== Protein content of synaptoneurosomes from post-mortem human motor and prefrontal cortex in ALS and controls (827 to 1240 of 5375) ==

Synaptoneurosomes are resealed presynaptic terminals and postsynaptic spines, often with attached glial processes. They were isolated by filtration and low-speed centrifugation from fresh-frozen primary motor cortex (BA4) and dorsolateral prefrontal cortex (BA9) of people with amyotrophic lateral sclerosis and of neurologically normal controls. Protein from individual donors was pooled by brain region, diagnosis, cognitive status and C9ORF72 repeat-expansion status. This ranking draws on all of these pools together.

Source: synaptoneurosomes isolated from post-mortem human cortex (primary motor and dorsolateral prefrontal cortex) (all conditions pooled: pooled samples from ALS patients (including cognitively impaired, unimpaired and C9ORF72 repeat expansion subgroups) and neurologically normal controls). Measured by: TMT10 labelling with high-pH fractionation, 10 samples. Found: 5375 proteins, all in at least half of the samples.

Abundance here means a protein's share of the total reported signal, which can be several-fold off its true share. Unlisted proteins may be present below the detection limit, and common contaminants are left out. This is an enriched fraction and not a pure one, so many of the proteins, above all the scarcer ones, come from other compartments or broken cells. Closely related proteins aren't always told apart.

827. DCLK2; 0.03%, usual location: cytoplasm and cytoskeleton
828. NDUFAF2; 0.03%, usual location: mitochondrion
829. SH3GL1; 0.03%, usual location: cytoplasm and early endosome membrane
830. CAB39; 0.03%, usual location: cytoplasm
831. CA4; 0.03%, usual location: cell membrane
832. RPS19; 0.03%, usual location: cytoplasm and nucleus
833. CEND1; 0.03%, usual location: membrane
834. FN3K; 0.03%
835. GPM6A; 0.03%, usual location: cell membrane and cell projection
836. HARS1; 0.03%, usual location: cytoplasm
837. PITHD1; 0.03%, usual location: cytoplasm
838. RARS1; 0.03%, usual location: cytoplasm and cytosol
839. EXOC5; 0.03%, usual location: cytoplasm and midbody
840. CUL2; 0.03%, usual location: nucleus
841. NDUFB9; 0.03%, usual location: mitochondrion
842. EIF4G1; 0.03%, usual location: cytoplasm and nucleus
843. ENDOD1; 0.03%, usual location: secreted
844. ESYT1; 0.03%, usual location: endoplasmic reticulum and cell membrane
845. CPE; 0.03%, usual location: cytoplasmic vesicle and secretory vesicle
846. HGS; 0.03%, usual location: cytoplasm and early endosome membrane
847. ACOT9; 0.029%, usual location: mitochondrion
848. GABBR2; 0.029%, usual location: cell membrane and postsynaptic cell membrane
849. VPS13D; 0.029%
850. HSDL2; 0.029%, usual location: peroxisome and mitochondrion
851. ALCAM; 0.029%, usual location: cell membrane and cell projection
852. SLC44A2; 0.029%, usual location: cell membrane and mitochondrion
853. IARS1; 0.029%, usual location: cytoplasm and cytosol
854. NDUFA13; 0.029%, usual location: mitochondrion and nucleus
855. SCAI; 0.029%, usual location: membrane and nucleus
856. NUDC; 0.029%, usual location: cytoplasm and cytoskeleton
857. VAPB; 0.029%, usual location: endoplasmic reticulum
858. VAT1L; 0.029%
859. RAB35; 0.029%, usual location: cell membrane and membrane
860. PPP1R7; 0.029%, usual location: nucleus
861. LLGL1; 0.029%, usual location: early endosome membrane and Golgi
862. WNK1; 0.029%, usual location: cytoplasm and nucleus
863. NARS1; 0.029%, usual location: cytoplasm
864. TOLLIP; 0.029%, usual location: cytoplasm and endosome
865. CAMKK2; 0.029%, usual location: nucleus and cytoplasm
866. NDUFS7; 0.029%, usual location: mitochondrion
867. AMER2; 0.029%, usual location: cell membrane
868. DMTN; 0.029%, usual location: cytoplasm and cytosol
869. PSMC5; 0.029%, usual location: cytoplasm and nucleus
870. WDR48; 0.029%, usual location: nucleus and cytoplasm
871. AP2S1; 0.029%, usual location: cell membrane and membrane
872. ASAP1; 0.029%, usual location: cytoplasm and membrane
873. COPS4; 0.029%, usual location: cytoplasm and nucleus
874. ACOT1/ACOT2; 0.029%, usual location: cytoplasm and cytosol
875. XRCC6; 0.029%, usual location: nucleus and chromosome
876. PSMC1; 0.029%, usual location: cytoplasm and nucleus
877. PRMT5; 0.029%, usual location: cytoplasm and nucleus
878. PLCL2; 0.029%, usual location: cytoplasm
879. PRNP; 0.029%, usual location: cell membrane and Golgi
880. HAPLN2; 0.029%, usual location: secreted and extracellular space
881. PIK3R4; 0.029%, usual location: late endosome and cytoplasmic vesicle
882. ABHD16A; 0.028%, usual location: membrane
883. DNAJC11; 0.028%, usual location: mitochondrion
884. MTMR1; 0.028%, usual location: cell membrane and cytoplasm
885. WNK2; 0.028%, usual location: cytoplasm and cell membrane
886. PPP3R1; 0.028%, usual location: cytoplasm and cytosol
887. MAT2A; 0.028%
888. DOCK4; 0.028%, usual location: cell membrane and cell projection
889. MBLAC2; 0.028%, usual location: endoplasmic reticulum and cell membrane
890. GIT1; 0.028%, usual location: cytoplasm and synapse
891. MAPRE1; 0.028%, usual location: cytoplasm and cytoskeleton
892. HECTD4; 0.028%, usual location: membrane
893. DDX3X; 0.028%, usual location: cell membrane and nucleus
894. ETFDH; 0.028%, usual location: mitochondrion
895. PBXIP1; 0.028%, usual location: cytoplasm and cytoskeleton
896. MAPK10; 0.028%, usual location: cytoplasm and membrane
897. PAICS; 0.028%
898. FAM162A; 0.028%, usual location: mitochondrion
899. LIMCH1; 0.028%, usual location: cytoplasm and cytoskeleton
900. SNX2; 0.028%, usual location: early endosome membrane and cell projection
901. RUVBL2; 0.028%, usual location: nucleus and nucleoplasm
902. MROH1; 0.028%, usual location: lysosome
903. GNB5; 0.028%, usual location: membrane
904. NDUFB5; 0.028%, usual location: mitochondrion
905. CARNS1; 0.028%
906. SNX1; 0.028%, usual location: endosome membrane and Golgi
907. PIK3R1; 0.028%
908. ANXA2/ANXA2P2; 0.028%, usual location: secreted and extracellular space
909. SPATA20; 0.028%, usual location: secreted
910. NDUFS8; 0.028%, usual location: mitochondrion
911. PSMC3; 0.028%, usual location: cytoplasm and nucleus
912. CAMSAP3; 0.028%, usual location: cytoplasm and cytoskeleton
913. FLNA; 0.028%, usual location: cytoplasm and cell cortex
914. RPS2; 0.028%, usual location: cytoplasm and nucleus
915. SORBS1; 0.028%, usual location: cell junction and adherens junction
916. PACSIN2; 0.028%, usual location: cytoplasm and cytoskeleton
917. GAPVD1; 0.028%, usual location: membrane and endosome
918. WASHC5; 0.028%, usual location: cytoplasm and cytosol
919. AKR1B1; 0.028%, usual location: cytoplasm
920. POR; 0.028%, usual location: endoplasmic reticulum
921. PACS1; 0.028%, usual location: Golgi
922. ARHGAP1; 0.028%, usual location: cytoplasm
923. SLC25A25; 0.028%, usual location: mitochondrion
924. NDUFA7; 0.028%, usual location: mitochondrion
925. DBT; 0.028%, usual location: mitochondrion
926. SORBS2; 0.028%, usual location: cytoplasm and perinuclear region
927. CAMK4; 0.027%, usual location: cytoplasm and nucleus
928. CAPN5; 0.027%
929. UBA6; 0.027%
930. STUB1; 0.027%, usual location: cytoplasm and nucleus
931. UPF1; 0.027%, usual location: cytoplasm and p-body
932. CRAT; 0.027%, usual location: endoplasmic reticulum and peroxisome
933. JUP; 0.027%, usual location: cell junction and adherens junction
934. GAK; 0.027%, usual location: cytoplasm and perinuclear region
935. RGS7; 0.027%, usual location: cytoplasm and cytosol
936. SCAMP5; 0.027%, usual location: cell membrane and Golgi
937. RAPGEF2; 0.027%, usual location: cytoplasm and perinuclear region
938. MYLK; 0.027%, usual location: cytoplasm and cell projection
939. RPS9; 0.027%, usual location: cytoplasm and nucleus
940. BSG; 0.027%, usual location: melanosome and cell membrane
941. GNL1; 0.027%
942. DAAM2; 0.027%
943. PSMA7; 0.027%, usual location: cytoplasm and nucleus
944. TPD52; 0.027%
945. SLC6A17; 0.027%, usual location: cytoplasmic vesicle and secretory vesicle
946. GSR; 0.027%, usual location: mitochondrion and cytoplasm
947. FGB; 0.027%, usual location: secreted
948. PGAM5; 0.027%, usual location: mitochondrion
949. COX5A; 0.027%, usual location: mitochondrion
950. SKIC3; 0.027%, usual location: cytoplasm and nucleus
951. ATP5F1E/ATP5F1EP2; 0.027%, usual location: mitochondrion
952. HEPACAM; 0.027%, usual location: cytoplasm and cell membrane
953. DMXL1; 0.027%
954. NIPSNAP2; 0.027%, usual location: mitochondrion
955. AMPD2; 0.027%
956. EFR3B; 0.027%, usual location: cell membrane and cytoplasm
957. CLU; 0.027%, usual location: secreted and cytoplasm
958. PSAP; 0.027%, usual location: lysosome and secreted
959. NFS1; 0.027%, usual location: mitochondrion and cytoplasm
960. ANK1; 0.027%, usual location: cytoplasm and cytoskeleton
961. RABL6; 0.027%, usual location: cytoplasm and nucleus
962. RRBP1; 0.027%, usual location: endoplasmic reticulum
963. DNM2; 0.026%, usual location: cytoplasm and cytoskeleton
964. PFN1; 0.026%, usual location: cytoplasm and cytoskeleton
965. PCDH9; 0.026%, usual location: cell membrane
966. MAP1S; 0.026%, usual location: nucleus and cytoplasm
967. COX7A2L; 0.026%, usual location: mitochondrion
968. EIF4G2; 0.026%
969. PTGES3; 0.026%, usual location: cytoplasm
970. TWF2; 0.026%, usual location: cytoplasm and cytoskeleton
971. TXN; 0.026%, usual location: nucleus and cytoplasm
972. HOMER1; 0.026%, usual location: cytoplasm and postsynaptic density
973. ABCD3; 0.026%, usual location: peroxisome
974. UBE2V2; 0.026%
975. OXSR1; 0.026%, usual location: cytoplasm
976. OLA1; 0.026%, usual location: cytoplasm and nucleus
977. CUL5; 0.026%, usual location: nucleus
978. DHX9; 0.026%, usual location: nucleus and nucleoplasm
979. HAGH; 0.026%, usual location: mitochondrion and cytoplasm
980. PPM1H; 0.026%, usual location: nucleus and cytoplasm
981. TBC1D9B; 0.026%, usual location: membrane
982. KCNAB2; 0.026%, usual location: cytoplasm and membrane
983. DCXR; 0.026%, usual location: membrane
984. BAG6; 0.026%, usual location: cytoplasm and cytosol
985. RPS6; 0.026%, usual location: cytoplasm and nucleus
986. NADK2; 0.026%, usual location: mitochondrion
987. SYT2; 0.026%, usual location: cytoplasmic vesicle and secretory vesicle
988. PSMD12; 0.026%
989. PEA15; 0.026%, usual location: cytoplasm
990. HSPB1; 0.026%, usual location: cytoplasm and nucleus
991. AVL9; 0.026%, usual location: recycling endosome and membrane
992. ASAH1; 0.026%, usual location: lysosome and secreted
993. MGST3; 0.026%, usual location: mitochondrion
994. GCLC; 0.026%
995. C4B; 0.026%, usual location: secreted and synapse
996. PKP4; 0.026%, usual location: cell junction and desmosome
997. OTUB1; 0.026%, usual location: cytoplasm
998. ANKS1B; 0.026%, usual location: cytoplasm and nucleus
999. PPME1; 0.026%
1000. PPM1A; 0.026%, usual location: nucleus and cytoplasm
1001. C1QBP; 0.026%, usual location: mitochondrion and nucleus
1002. SELENBP1; 0.026%, usual location: nucleus and cytoplasm
1003. SNPH; 0.026%, usual location: membrane and synapse
1004. PCYT2; 0.026%
1005. PPP1R9B; 0.025%, usual location: cytoplasm and cytoskeleton
1006. ACSF3; 0.025%, usual location: mitochondrion
1007. RAB3GAP1; 0.025%, usual location: cytoplasm and endoplasmic reticulum
1008. CAMKK1; 0.025%, usual location: cytoplasm and nucleus
1009. BRAF; 0.025%, usual location: nucleus and cytoplasm
1010. A2M; 0.025%, usual location: secreted
1011. H2BC13/H2BC14/H2BC15/…; 0.025%, usual location: nucleus and chromosome
1012. AKR1A1; 0.025%, usual location: cytoplasm and cytosol
1013. LRRC8A; 0.025%, usual location: cell membrane and lysosome
1014. VPS53; 0.025%, usual location: Golgi and endosome membrane
1015. HNRNPD; 0.025%, usual location: nucleus and cytoplasm
1016. NPTX1; 0.025%, usual location: secreted and cytoplasmic vesicle
1017. MTMR2; 0.025%, usual location: cytoplasm and early endosome membrane
1018. WDFY3; 0.025%, usual location: nucleus and cytoplasm
1019. TAX1BP1; 0.025%, usual location: cytoplasm and mitochondrion
1020. MCCC2; 0.025%, usual location: mitochondrion
1021. RPS11; 0.025%, usual location: cytoplasm and nucleus
1022. RALGAPA1; 0.025%, usual location: cytoplasm and nucleus
1023. HMOX2; 0.025%, usual location: microsome membrane and endoplasmic reticulum
1024. RDH14; 0.025%
1025. NSFL1C; 0.025%, usual location: nucleus and Golgi
1026. KCTD16; 0.025%, usual location: presynaptic cell membrane and postsynaptic cell membrane
1027. PIP4K2A; 0.025%, usual location: cell membrane and nucleus
1028. SEC22B; 0.025%, usual location: endoplasmic reticulum and Golgi
1029. PRKCSH; 0.025%, usual location: endoplasmic reticulum
1030. GFM1; 0.025%, usual location: mitochondrion
1031. SCCPDH; 0.025%
1032. RNH1; 0.025%, usual location: cytoplasm and nucleus
1033. GUCY1B1; 0.025%, usual location: cytoplasm
1034. HSD17B10; 0.025%, usual location: mitochondrion
1035. XRCC5; 0.025%, usual location: nucleus and nucleolus
1036. RPLP0/RPLP0P6; 0.025%, usual location: nucleus and cytoplasm
1037. RANBP1; 0.025%
1038. MTCH2; 0.025%, usual location: mitochondrion
1039. MARS1; 0.025%, usual location: cytoplasm and cytosol
1040. PRODH; 0.025%, usual location: mitochondrion
1041. DNAJC13; 0.025%, usual location: early endosome and early endosome membrane
1042. WARS1; 0.025%, usual location: cytoplasm
1043. SPECC1; 0.025%, usual location: nucleus and membrane
1044. VPS50; 0.025%, usual location: recycling endosome and membrane
1045. DOCK3; 0.025%, usual location: cytoplasm
1046. RAN; 0.024%, usual location: nucleus and cytoplasm
1047. AKR7A2; 0.024%, usual location: mitochondrion and Golgi
1048. CFL2; 0.024%, usual location: nucleus and cytoplasm
1049. UBE2M; 0.024%
1050. FBXO2; 0.024%, usual location: cytoplasm and microsome membrane
1051. CKAP4; 0.024%, usual location: endoplasmic reticulum and cell membrane
1052. RASGRF2; 0.024%, usual location: cytoplasm and cell membrane
1053. SHANK2; 0.024%, usual location: apical cell membrane and cytoplasm
1054. RAB3D; 0.024%, usual location: cell membrane
1055. NDUFB6; 0.024%, usual location: mitochondrion
1056. RAD23B; 0.024%, usual location: nucleus and cytoplasm
1057. NDRG1; 0.024%, usual location: cytoplasm and cytosol
1058. SBDS; 0.024%, usual location: cytoplasm and nucleus
1059. RASAL1; 0.024%
1060. SLC25A24; 0.024%, usual location: mitochondrion
1061. AP1M1; 0.024%, usual location: Golgi and cytoplasmic vesicle
1062. RCN1; 0.024%, usual location: endoplasmic reticulum
1063. KCNA2; 0.024%, usual location: cell membrane and membrane
1064. PSMA3; 0.024%, usual location: cytoplasm and nucleus
1065. SH3KBP1; 0.024%, usual location: cytoplasm and cytoskeleton
1066. ACYP2; 0.024%
1067. GPM6B; 0.024%, usual location: cell membrane
1068. SLC6A1; 0.024%, usual location: cell membrane and presynapse
1069. ERP29; 0.024%, usual location: endoplasmic reticulum and melanosome
1070. PITPNB; 0.024%, usual location: Golgi and endoplasmic reticulum
1071. FNBP1; 0.024%, usual location: cytoplasm and cytoskeleton
1072. ANKMY2; 0.024%, usual location: cell projection and cilium
1073. CPT1A; 0.024%, usual location: mitochondrion
1074. MAPK3; 0.024%, usual location: cytoplasm and nucleus
1075. SFXN3; 0.024%, usual location: mitochondrion
1076. PSMA4; 0.024%, usual location: cytoplasm and nucleus
1077. SCP2; 0.024%, usual location: peroxisome and cytoplasm
1078. PSMD11; 0.024%, usual location: nucleus and cytoplasm
1079. VPS11; 0.024%, usual location: endosome and late endosome membrane
1080. MARK1; 0.024%, usual location: cell membrane and cytoplasm
1081. LMNA; 0.024%, usual location: nucleus and nucleoplasm
1082. FLII; 0.024%, usual location: nucleus and cytoplasm
1083. RAB5C; 0.024%, usual location: cell membrane and early endosome membrane
1084. SPAG9; 0.024%, usual location: cytoplasm and perinuclear region
1085. LASP1; 0.024%, usual location: cytoplasm and cell cortex
1086. EIF4B; 0.024%
1087. PLAA; 0.024%, usual location: nucleus and cytoplasm
1088. ARHGAP21; 0.024%, usual location: Golgi and cell junction
1089. CLSTN1; 0.024%, usual location: postsynaptic cell membrane and endoplasmic reticulum
1090. MCCC1; 0.024%, usual location: mitochondrion
1091. FABP3; 0.024%, usual location: cytoplasm
1092. HSD17B12; 0.024%, usual location: endoplasmic reticulum
1093. OSBPL1A; 0.024%, usual location: late endosome
1094. STXBP3; 0.024%, usual location: cytoplasm and cytosol
1095. SORCS2; 0.024%, usual location: cell membrane and cell projection
1096. KYAT3; 0.024%
1097. SLC44A1; 0.023%, usual location: cell membrane and mitochondrion
1098. CYB5R1; 0.023%, usual location: membrane
1099. NAP1L4; 0.023%, usual location: nucleus and cytoplasm
1100. GABBR1; 0.023%, usual location: cell membrane and postsynaptic cell membrane
1101. ADGRL3; 0.023%, usual location: cell membrane and postsynaptic cell membrane
1102. NAXE; 0.023%, usual location: mitochondrion and secreted
1103. ACSS1; 0.023%, usual location: mitochondrion
1104. PDXP; 0.023%, usual location: cytoplasm and cytosol
1105. GRIN2B; 0.023%, usual location: cell membrane and postsynaptic cell membrane
1106. CADPS2; 0.023%, usual location: cytoplasmic vesicle membrane and synapse
1107. OSBPL8; 0.023%, usual location: endoplasmic reticulum and nucleus
1108. GLTP; 0.023%, usual location: cytoplasm
1109. TSFM; 0.023%, usual location: mitochondrion
1110. GRM2; 0.023%, usual location: cell membrane and synapse
1111. RAB12; 0.023%, usual location: recycling endosome membrane and lysosome
1112. ARPC4; 0.023%, usual location: cytoplasm and cytoskeleton
1113. GAD2; 0.023%, usual location: cytoplasm and cytosol
1114. PDIA6; 0.023%, usual location: endoplasmic reticulum and cell membrane
1115. HBD; 0.023%
1116. RAB18; 0.023%, usual location: endoplasmic reticulum and Golgi
1117. BTBD8; 0.023%, usual location: cell projection and axon
1118. NCKIPSD; 0.023%, usual location: nucleus
1119. IGHG3; 0.023%, usual location: secreted and cell membrane
1120. SFPQ; 0.023%, usual location: nucleus and cytoplasm
1121. ITGB1; 0.023%, usual location: cell membrane and cell projection
1122. OGA; 0.023%, usual location: nucleus and cytoplasm
1123. ATAD1; 0.023%, usual location: mitochondrion and peroxisome
1124. PHKB; 0.023%, usual location: cell membrane
1125. VPS51; 0.023%, usual location: Golgi and recycling endosome
1126. MYL12A/MYL12B; 0.023%
1127. PLPP3; 0.023%, usual location: cell membrane and basolateral cell membrane
1128. ACTR2; 0.023%, usual location: cytoplasm and cytoskeleton
1129. TSC2; 0.023%, usual location: lysosome and cytoplasm
1130. PDXK; 0.023%, usual location: cytoplasm and cytosol
1131. BCAS3; 0.023%, usual location: nucleus and cytoplasm
1132. NAMPT; 0.023%, usual location: nucleus and cytoplasm
1133. ATP6V1G2; 0.023%, usual location: melanosome and cytoplasmic vesicle
1134. RPS15A; 0.023%, usual location: cytoplasm and nucleus
1135. TENM4; 0.023%, usual location: cell membrane and cell projection
1136. LRRC40; 0.023%
1137. ENPP6; 0.023%, usual location: cell membrane
1138. ERO1A; 0.023%, usual location: endoplasmic reticulum and Golgi
1139. ME1; 0.023%, usual location: cytoplasm
1140. ANXA1; 0.023%, usual location: nucleus and cytoplasm
1141. CHDH; 0.023%, usual location: mitochondrion
1142. GSTM1; 0.023%, usual location: cytoplasm
1143. TANC2; 0.023%, usual location: cell projection and dendritic spine
1144. MYL6B; 0.023%
1145. TRAPPC9; 0.023%, usual location: Golgi and endoplasmic reticulum
1146. WFS1; 0.023%, usual location: endoplasmic reticulum and cytoplasmic vesicle
1147. ELOB; 0.023%, usual location: nucleus
1148. CUL1; 0.023%
1149. TFRC; 0.023%, usual location: cell membrane and melanosome
1150. RAP1GAP2; 0.023%, usual location: cytoplasm and perinuclear region
1151. YWHAB; 0.023%, usual location: cytoplasm and melanosome
1152. PLCL1; 0.023%, usual location: cytoplasm
1153. CAPN2; 0.023%, usual location: cytoplasm and cell membrane
1154. VPS52; 0.023%, usual location: Golgi and endosome membrane
1155. CLIP1; 0.022%, usual location: cytoplasm and cytoskeleton
1156. ITPKA; 0.022%, usual location: cytoplasm and cytoskeleton
1157. GRB2; 0.022%, usual location: nucleus and cytoplasm
1158. ESD; 0.022%, usual location: cytoplasm and cytoplasmic vesicle
1159. SLC4A1; 0.022%, usual location: cell membrane and basolateral cell membrane
1160. CHCHD6; 0.022%, usual location: mitochondrion
1161. CUL4B; 0.022%, usual location: cytoplasm and nucleus
1162. EARS2; 0.022%, usual location: mitochondrion
1163. CSNK2A1/CSNK2A3; 0.022%, usual location: nucleus
1164. BZW1; 0.022%
1165. SNTA1; 0.022%, usual location: cell membrane and sarcolemma
1166. PFN2; 0.022%, usual location: cytoplasm and cytoskeleton
1167. PPP1CB; 0.022%, usual location: cytoplasm and nucleus
1168. COPB1; 0.022%, usual location: cytoplasm and Golgi
1169. EEF1B2; 0.022%
1170. SPART; 0.022%, usual location: cytoplasm and midbody
1171. YKT6; 0.022%, usual location: cytoplasm and cytosol
1172. MAP7D1; 0.022%, usual location: cytoplasm and cytoskeleton
1173. FIBP; 0.022%, usual location: nucleus and endomembrane system
1174. STIM1; 0.022%, usual location: cell membrane and endoplasmic reticulum
1175. MRAS; 0.022%, usual location: cell membrane
1176. LY6H; 0.022%, usual location: cell membrane
1177. DYNC1I2; 0.022%, usual location: cytoplasm and cytoskeleton
1178. CDH2; 0.022%, usual location: cell membrane and sarcolemma
1179. CDH13; 0.022%, usual location: cell membrane and cytoplasm
1180. EXOC6B; 0.022%
1181. ANXA4; 0.022%, usual location: zymogen granule membrane
1182. RPL34; 0.022%, usual location: cytoplasm and cytosol
1183. NTM; 0.022%, usual location: cell membrane
1184. RAPGEF4; 0.022%, usual location: cytoplasm and membrane
1185. PRKAA1; 0.022%, usual location: cytoplasm and nucleus
1186. TUBA8; 0.022%, usual location: cytoplasm and cytoskeleton
1187. NME1; 0.022%, usual location: cytoplasm and nucleus
1188. HAPLN4; 0.022%, usual location: secreted and extracellular space
1189. VPS4A; 0.022%, usual location: late endosome membrane and midbody
1190. H2AX; 0.022%, usual location: nucleus and chromosome
1191. UQCRH/UQCRHL; 0.022%, usual location: mitochondrion
1192. PTGFRN; 0.022%, usual location: endoplasmic reticulum and Golgi
1193. FSD1; 0.022%, usual location: cytoplasm and cytoskeleton
1194. SNX6; 0.022%, usual location: early endosome and early endosome membrane
1195. KALRN; 0.022%, usual location: cytoplasm and cytoskeleton
1196. ABI1; 0.022%, usual location: cytoplasm and nucleus
1197. FARSA; 0.022%, usual location: cytoplasm
1198. DGKB; 0.022%, usual location: postsynaptic cell membrane and cell membrane
1199. PDPK1/PDPK2P; 0.022%, usual location: cytoplasm and nucleus
1200. GART; 0.022%
1201. DIP2C; 0.022%
1202. APPL1; 0.022%, usual location: early endosome membrane and nucleus
1203. ABHD10; 0.022%, usual location: mitochondrion
1204. CACYBP; 0.022%, usual location: nucleus and cytoplasm
1205. RPS6KA2; 0.022%, usual location: nucleus and cytoplasm
1206. PPT1; 0.022%, usual location: lysosome and secreted
1207. PPP2R2A; 0.022%
1208. CNRIP1; 0.022%
1209. STT3A; 0.022%, usual location: endoplasmic reticulum
1210. ERMN; 0.022%, usual location: cytoplasm and cytoskeleton
1211. OCRL; 0.022%, usual location: cytoplasmic vesicle and phagosome membrane
1212. PPID; 0.022%, usual location: cytoplasm and nucleus
1213. AP3M2; 0.022%, usual location: Golgi and cytoplasmic vesicle membrane
1214. PTGES2; 0.022%, usual location: Golgi and cytoplasm
1215. WIPI2; 0.022%, usual location: preautophagosomal structure membrane
1216. MLYCD; 0.022%, usual location: cytoplasm and mitochondrion
1217. CALB2; 0.021%, usual location: synapse and cell projection
1218. IMPA1; 0.021%, usual location: cytoplasm
1219. TPRG1L; 0.021%, usual location: cytoplasmic vesicle and secretory vesicle
1220. CCDC6; 0.021%, usual location: cytoplasm and cytoskeleton
1221. AFDN; 0.021%, usual location: cell junction and adherens junction
1222. PSMA1; 0.021%, usual location: cytoplasm and nucleus
1223. RABGGTA; 0.021%
1224. ATP13A1; 0.021%, usual location: endoplasmic reticulum
1225. APOD; 0.021%, usual location: secreted
1226. PDK2; 0.021%, usual location: mitochondrion
1227. RCN2; 0.021%, usual location: endoplasmic reticulum
1228. NBAS; 0.021%, usual location: cytoplasm and endoplasmic reticulum
1229. RPL35A; 0.021%, usual location: cytoplasm
1230. FABP5; 0.021%, usual location: cytoplasm and nucleus
1231. DDX19A/DDX19B; 0.021%, usual location: cytoplasm and nucleus
1232. RPL21; 0.021%, usual location: cytoplasm and cytosol
1233. ALDH1A1; 0.021%, usual location: cytoplasm and cytosol
1234. RHOT1; 0.021%, usual location: mitochondrion
1235. H4C1; 0.021%, usual location: nucleus and chromosome
1236. TBC1D24; 0.021%, usual location: cell membrane and cytoplasm
1237. ABCA2; 0.021%, usual location: endosome membrane and lysosome
1238. TOM1L2; 0.021%
1239. HACD3; 0.021%, usual location: endoplasmic reticulum
1240. ADSS2; 0.021%, usual location: cytoplasm and mitochondrion